**Bacillus subtilis dhbA (2,3-dihydro-2,3-dihydroxybenzoate dehydrogenase)**

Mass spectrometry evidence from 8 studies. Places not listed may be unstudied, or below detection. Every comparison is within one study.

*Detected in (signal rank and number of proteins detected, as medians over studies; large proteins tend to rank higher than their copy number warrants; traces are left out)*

• spores	no. 360 of 1300 (1 study)
• pellicle biofilm	no. 600 of 2500 (1 study)
• spores and germinating cells	no. 840 of 1500 (1 study)
• cultured cells	no. 940 of 1700 (5 studies, 550 to 1100)

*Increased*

• Bacillus subtilis strain 168 (KM0) cells grown in mineral salt medium; 75 g/L surfactin (10 min) vs untreated: 1.8x (n=3)
• Bacillus subtilis 168 cells grown in LB; transition phase vs late exponential phase, wild type: 4.7x (n=4)
• pellicle biofilm of Bacillus subtilis NCIB 3610; 20 h vs 8 h of biofilm growth: 12x (n=3)
• pellicle biofilm of Bacillus subtilis NCIB 3610; 32 h vs 8 h of biofilm growth: 8.5x (n=3)

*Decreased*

• Bacillus subtilis 168 cells grown in LB; ymcA deletion vs (p)ppGpp0 parent, late exponential phase: 1.9x (n=4)